## Protein content of untreated tamoxifen-resistant human MCF7-TR breast cancer cells (1 to 318 of 1275)

MCF7-TR is a tamoxifen-resistant derivative of the ER-positive MCF7 breast cancer line. These cells were grown without the drug exposure that produces early drug-tolerant cells and serve as the untreated reference.

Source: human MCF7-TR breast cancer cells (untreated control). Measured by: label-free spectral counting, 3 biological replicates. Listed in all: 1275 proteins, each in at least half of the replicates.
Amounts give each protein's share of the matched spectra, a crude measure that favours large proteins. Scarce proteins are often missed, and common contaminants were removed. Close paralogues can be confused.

AHNAK [Q09666]: 2.6%; FLNA [P21333]: 1.9%; GAPDH [P04406]: 0.9%; KRT8 [P05787]: 0.85%; HSPA5 [P11021]: 0.77%; FLNB [O75369]: 0.75%; H2BC4 [P62807]: 0.74%; H2BC18 [Q5QNW6]: 0.74%; H2BC9 [Q93079]: 0.74%; H2BC15 [Q99877]: 0.74%; H2BC14 [Q99879]: 0.74%; H2BC5 [P58876]: 0.74%; H2BC17 [P23527]: 0.74%; H2BC13 [Q99880]: 0.73%; H2BC12 [O60814]: 0.72%; H2BC11 [P06899]: 0.72%; H2BC12L [P57053]: 0.71%; KRT18 [P05783]: 0.7%; HSPA9 [P38646]: 0.64%; PLEC [Q15149]: 0.6%.
ALDOA [P04075]: 0.54%; HSPD1 [P10809]: 0.53%; ACTG1 [P63261]: 0.51%; ACTB [P60709]: 0.51%; HSPB1 [P04792]: 0.48%; PKM [P14618]: 0.47%; HSPA8 [P11142]: 0.46%; UGDH [O60701]: 0.43%; FASN [P49327]: 0.43%; PTMA [P06454]: 0.43%; HSP90AB1 [P08238]: 0.43%; HSP90AA1 [P07900]: 0.41%; NHERF1 [O14745]: 0.38%; H1-2 [P16403]: 0.37%; KRT19 [P08727]: 0.37%; H1-4 [P10412]: 0.36%; H1-3 [P16402]: 0.36%; NUMA1 [Q14980]: 0.36%; HSPA1A [P0DMV8]: 0.34%; HSPA1B [P0DMV9]: 0.34%.
LMNA [P02545]: 0.34%; SOD1 [P00441]: 0.33%; ACTN4 [O43707]: 0.31%; HNRNPA2B1 [P22626]: 0.3%; PDIA3 [P30101]: 0.3%; PFN1 [P07737]: 0.3%; MTDH [Q86UE4]: 0.3%; PGK1 [P00558]: 0.29%; P4HB [P07237]: 0.29%; RRBP1 [Q9P2E9]: 0.29%; CALR [P27797]: 0.28%; H1-5 [P16401]: 0.28%; TPI1 [P60174]: 0.27%; TKT [P29401]: 0.26%; EEF1A1 [P68104]: 0.26%; MYH9 [P35579]: 0.26%; ENO1 [P06733]: 0.26%; PDIA4 [P13667]: 0.26%; NOLC1 [Q14978]: 0.25%; H4C1 [P62805]: 0.24%.
YBX1 [P67809]: 0.23%; G6PD [P11413]: 0.23%; SERBP1 [Q8NC51]: 0.23%; EEF1A2 [Q05639]: 0.23%; EPPK1 [P58107]: 0.23%; HNRNPC [P07910]: 0.22%; HNRNPM [P52272]: 0.22%; SNCG [O76070]: 0.22%; NPM1 [P06748]: 0.22%; ATP1A1 [P05023]: 0.21%; TAGLN2 [P37802]: 0.21%; EIF4B [P23588]: 0.21%; CTTN [Q14247]: 0.21%; STIP1 [P31948]: 0.21%; CKAP4 [Q07065]: 0.2%; PA2G4 [Q9UQ80]: 0.2%; BAG3 [O95817]: 0.2%; HNRNPK [P61978]: 0.2%; TCOF1 [Q13428]: 0.2%; HSPA2 [P54652]: 0.2%.
TMPO [P42167]: 0.19%; TNKS1BP1 [Q9C0C2]: 0.19%; EEF2 [P13639]: 0.19%; CFL1 [P23528]: 0.19%; MDH2 [P40926]: 0.19%; SET [Q01105]: 0.19%; RPL7A [P62424]: 0.19%; RPL6 [Q02878]: 0.19%; HSP90AB2P [Q58FF8]: 0.19%; CTNNA1 [P35221]: 0.18%; UBA1 [P22314]: 0.18%; SLC3A2 [P08195]: 0.18%; BASP1 [P80723]: 0.18%; HSPH1 [Q92598]: 0.18%; HNRNPA1 [P09651]: 0.18%; SRSF1 [Q07955]: 0.18%; HSP90AB3P [Q58FF7]: 0.17%; CLTC [Q00610]: 0.17%; ACTN1 [P12814]: 0.17%; VDAC1 [P21796]: 0.17%.
CTSD [P07339]: 0.17%; MAP4 [P27816]: 0.17%; RPL4 [P36578]: 0.17%; NASP [P49321]: 0.16%; HSPE1 [P61604]: 0.16%; STMN1 [P16949]: 0.16%; MATR3 [P43243]: 0.16%; UBB [P0CG47]: 0.16%; DSP [P15924]: 0.15%; PDIA6 [Q15084]: 0.15%; RPL8 [P62917]: 0.15%; MTHFD1 [P11586]: 0.15%; EPS15L1 [Q9UBC2]: 0.15%; PHB2 [Q99623]: 0.15%; VCP [P55072]: 0.15%; TUBB [P07437]: 0.15%; IMMT [Q16891]: 0.15%; TPM4 [P67936]: 0.15%; FUBP1 [Q96AE4]: 0.15%; RPLP2 [P05387]: 0.15%.
KHSRP [Q92945]: 0.15%; LDHA [P00338]: 0.14%; SRRM2 [Q9UQ35]: 0.14%; GPI [P06744]: 0.14%; YBX3 [P16989]: 0.14%; CANX [P27824]: 0.14%; TUBA1B [P68363]: 0.14%; SF3A1 [Q15459]: 0.14%; RPL13 [P26373]: 0.14%; TLN1 [Q9Y490]: 0.14%; HSPA1L [P34931]: 0.13%; MARCKS [P29966]: 0.13%; SLC25A3 [Q00325]: 0.13%; PRDX1 [Q06830]: 0.13%; EPRS1 [P07814]: 0.13%; ENSA [O43768]: 0.13%; YWHAZ [P63104]: 0.13%; H1-10 [Q92522]: 0.13%; H2AX [P16104]: 0.13%; CNBP [P62633]: 0.13%.
AARS1 [P49588]: 0.13%; HNRNPL [P14866]: 0.13%; HSP90B1 [P14625]: 0.13%; JPT1 [Q9UK76]: 0.13%; ATP5F1A [P25705]: 0.13%; RBMX [P38159]: 0.13%; RPL17 [P18621]: 0.12%; CCT4 [P50991]: 0.12%; VCL [P18206]: 0.12%; RPL26 [P61254]: 0.12%; HYOU1 [Q9Y4L1]: 0.12%; PHGDH [O43175]: 0.12%; PRDX2 [P32119]: 0.12%; LRRFIP1 [Q32MZ4]: 0.12%; KIF5B [P33176]: 0.12%; PCBP2 [Q15366]: 0.12%; H2AJ [Q9BTM1]: 0.12%; H2AC14 [Q99878]: 0.12%; H2AC20 [Q16777]: 0.12%; H2AC6 [Q93077]: 0.12%.
H2AC18 [Q6FI13]: 0.12%; H2AC11 [P0C0S8]: 0.12%; H2AC21 [Q8IUE6]: 0.12%; H2AC12 [Q96KK5]: 0.12%; EIF4G1 [Q04637]: 0.12%; HADHA [P40939]: 0.12%; ADIRF [Q15847]: 0.12%; ZYX [Q15942]: 0.12%; NCL [P19338]: 0.12%; PTBP1 [P26599]: 0.12%; CDC42 [P60953]: 0.12%; PARK7 [Q99497]: 0.12%; PSME1 [Q06323]: 0.12%; VAPB [O95292]: 0.12%; EDF1 [O60869]: 0.12%; H2AC7 [P20671]: 0.12%; H2AC4 [P04908]: 0.12%; PTMS [P20962]: 0.11%; MKI67 [P46013]: 0.11%; GLG1 [Q92896]: 0.11%.
IMPDH2 [P12268]: 0.11%; RPS5 [P46782]: 0.11%; XRCC5 [P13010]: 0.11%; THRAP3 [Q9Y2W1]: 0.11%; HDGF [P51858]: 0.11%; CAP1 [Q01518]: 0.11%; H2AZ2 [Q71UI9]: 0.11%; H2AZ1 [P0C0S5]: 0.11%; LAP3 [P28838]: 0.11%; PCBP1 [Q15365]: 0.11%; HMGB1 [P09429]: 0.11%; ILF3 [Q12906]: 0.11%; PGD [P52209]: 0.11%; HSPA4 [P34932]: 0.11%; RPL5 [P46777]: 0.11%; RPS19 [P39019]: 0.11%; TUFM [P49411]: 0.11%; RAD23B [P54727]: 0.11%; TRIM28 [Q13263]: 0.11%; RPS20 [P60866]: 0.11%.
EIF3G [O75821]: 0.11%; DCTPP1 [Q9H773]: 0.11%; SYNCRIP [O60506]: 0.11%; LASP1 [Q14847]: 0.1%; RPN1 [P04843]: 0.1%; PRKCSH [P14314]: 0.1%; LMNB1 [P20700]: 0.1%; MARCKSL1 [P49006]: 0.1%; H1-0 [P07305]: 0.1%; ATIC [P31939]: 0.1%; CERS2 [Q96G23]: 0.1%; KARS1 [Q15046]: 0.1%; TPM3 [P06753]: 0.1%; RSL1D1 [O76021]: 0.1%; RPS13 [P62277]: 0.1%; RPL28 [P46779]: 0.1%; RAB7A [P51149]: 0.1%; ACO2 [Q99798]: 0.1%; EIF2S2 [P20042]: 0.1%; RPL26L1 [Q9UNX3]: 0.1%.
XRCC6 [P12956]: 0.1%; ADAR [P55265]: 0.1%; MAGED2 [Q9UNF1]: 0.098%; PTRH2 [Q9Y3E5]: 0.098%; EIF2S3 [P41091]: 0.098%; YWHAH [Q04917]: 0.098%; SHTN1 [A0MZ66]: 0.097%; SMARCC2 [Q8TAQ2]: 0.097%; HSPA6 [P17066]: 0.097%; SF1 [Q15637]: 0.096%; MYOF [Q9NZM1]: 0.095%; ALYREF [Q86V81]: 0.095%; IQGAP1 [P46940]: 0.095%; PRDX4 [Q13162]: 0.093%; FLNC [Q14315]: 0.093%; RPL27A [P46776]: 0.093%; RPL7 [P18124]: 0.093%; PPA2 [Q9H2U2]: 0.092%; SF3B1 [O75533]: 0.092%; EEF1B2 [P24534]: 0.092%.
PARP1 [P09874]: 0.092%; CAST [P20810]: 0.091%; SF3B2 [Q13435]: 0.091%; PGAM1 [P18669]: 0.09%; SQOR [Q9Y6N5]: 0.089%; DSTN [P60981]: 0.088%; CALM1 [P0DP23]: 0.088%; PFDN4 [Q9NQP4]: 0.088%; FAM120A [Q9NZB2]: 0.087%; MDH1 [P40925]: 0.087%; RALY [Q9UKM9]: 0.087%; TCP1 [P17987]: 0.087%; GCN1 [Q92616]: 0.086%; SMAP [O00193]: 0.086%; H3C1 [P68431]: 0.086%; SEPTIN9 [Q9UHD8]: 0.086%; HCFC1 [P51610]: 0.086%; ANXA2 [P07355]: 0.086%; SLC25A5 [P05141]: 0.085%; RDX [P35241]: 0.084%.
CYCS [P99999]: 0.084%; FKBP4 [Q02790]: 0.084%; TUBA1C [Q9BQE3]: 0.083%; DYNC1H1 [Q14204]: 0.083%; PDCD6IP [Q8WUM4]: 0.083%; CCT7 [Q99832]: 0.083%; CALU [O43852]: 0.082%; TOP1 [P11387]: 0.082%; VDAC2 [P45880]: 0.082%; HDLBP [Q00341]: 0.082%; EIF5B [O60841]: 0.082%; PPIB [P23284]: 0.081%; RPS3 [P23396]: 0.081%; ACADVL [P49748]: 0.081%; SEC16A [O15027]: 0.081%; S100A11 [P31949]: 0.081%; SUB1 [P53999]: 0.081%; PSIP1 [O75475]: 0.08%; RPS4X [P62701]: 0.08%; EEA1 [Q15075]: 0.079%.
PRRC2C [Q9Y520]: 0.079%; EZR [P15311]: 0.079%; MECP2 [P51608]: 0.079%; PAK2 [Q13177]: 0.079%; FUS [P35637]: 0.078%; YWHAG [P61981]: 0.078%; NUCKS1 [Q9H1E3]: 0.078%; RTCB [Q9Y3I0]: 0.078%; GOT1 [P17174]: 0.078%; GANAB [Q14697]: 0.078%; RTN4 [Q9NQC3]: 0.078%; NUDC [Q9Y266]: 0.078%; RPS3A [P61247]: 0.078%; S100A10 [P60903]: 0.077%; PCNA [P12004]: 0.077%; LGALS1 [P09382]: 0.077%; ATP5PD [O75947]: 0.077%; SRRM1 [Q8IYB3]: 0.077%; RPL10 [P27635]: 0.077%; SH3BGRL [O75368]: 0.077%.
CHMP5 [Q9NZZ3]: 0.077%; RPL21 [P46778]: 0.077%; GORASP2 [Q9H8Y8]: 0.077%; YWHAB [P31946]: 0.077%; AIFM1 [O95831]: 0.077%; FTSJ3 [Q8IY81]: 0.076%; RAN [P62826]: 0.076%; SLC7A5 [Q01650]: 0.076%; ANXA5 [P08758]: 0.076%; TXNDC5 [Q8NBS9]: 0.076%; RPS12 [P25398]: 0.076%; RPS11 [P62280]: 0.076%; PTGES3 [Q15185]: 0.076%; GLUD1 [P00367]: 0.076%; TPR [P12270]: 0.076%; PRPF19 [Q9UMS4]: 0.076%; ANK3 [Q12955]: 0.075%; GOT2 [P00505]: 0.074%.

Many histone H2B variants appear with near-identical values because they share almost all of their peptides, so they effectively report total H2B. Keratins 8, 18 and 19 and the scaffold proteins AHNAK and filamins are prominent, as expected for an epithelial line.